# PBANKA_1106700 (60S ribosomal protein L4, putative) in Plasmodium berghei

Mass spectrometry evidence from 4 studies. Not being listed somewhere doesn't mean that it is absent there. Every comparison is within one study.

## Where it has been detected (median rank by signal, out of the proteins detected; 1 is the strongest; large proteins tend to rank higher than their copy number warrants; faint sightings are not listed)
schizonts — #110 of 1800 (1 study)
zygotes — #120 of 1200 (1 study)
salivary gland (Anopheles gambiae with Plasmodium berghei) — #1300 of 3000 (1 study)

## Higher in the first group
salivary glands of adult female Anopheles gambiae mosquitoes | Plasmodium berghei infection vs uninfected | quantified only in P. berghei infected (n=3)

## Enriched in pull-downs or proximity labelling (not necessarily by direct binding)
anti-RFP pull-downs from Plasmodium berghei ANKA schizonts | mCherry-PP1c pull-down vs wild-type control pull-down | 2.9x (n=5)